== Bronchoalveolar lavage fluid proteome of mannose receptor knockout versus wild-type mice at rest ==

Airway lavage fluid from unchallenged mannose receptor (Mrc1, CD206) knockout mice was compared with that from wild-type littermates. The mannose receptor is an endocytic receptor on macrophages and some endothelial cells. Its lectin domains bind mannose- and sulfate-bearing glycans, and its fibronectin type II domain binds collagens. It clears such glycoproteins from extracellular fluids.

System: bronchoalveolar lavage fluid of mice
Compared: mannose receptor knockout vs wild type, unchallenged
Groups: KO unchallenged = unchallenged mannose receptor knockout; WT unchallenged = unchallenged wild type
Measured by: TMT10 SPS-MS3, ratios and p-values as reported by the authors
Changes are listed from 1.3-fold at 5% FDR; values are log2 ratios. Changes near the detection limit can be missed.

Of 672 proteins tested, 11 were higher and none lower in “KO unchallenged” than in “WT unchallenged”.

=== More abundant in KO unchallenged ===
gene,protein name,log2 ratio
Gns,N-acetylglucosamine-6-sulfatase,+3.3
Galns,N-acetylgalactosamine-6-sulfatase,+2.7
Col5a1,Collagen alpha-1(V) chain,+2.6
Col6a1,Collagen alpha-1(VI) chain,+2.4
Lamp1,Lysosome-associated membrane glycoprotein 1,+2.0
Lamp2,Lysosome-associated membrane glycoprotein 2,+2.0
Col4a2,Collagen alpha-2(IV) chain,+1.9
Cst3,Cystatin-C,+1.1
Ctsc,Dipeptidyl peptidase 1,+1.1
Ctsd,Cathepsin D,+1.0
Ctsz,Cathepsin Z,+0.8

The proteins higher in knockout lavage are lysosomal sulfatases (Gns, Galns), cathepsins (Ctsd, Ctsz, Ctsc), Lamp1, Lamp2 and several collagen chains (Col4a2, Col5a1, Col6a1). Lysosomal enzymes and collagens are classes of protein that the mannose receptor binds and internalizes, consistent with reduced clearance in its absence, although Lamp1 and Lamp2 are not known ligands. The receptor itself could not be assessed.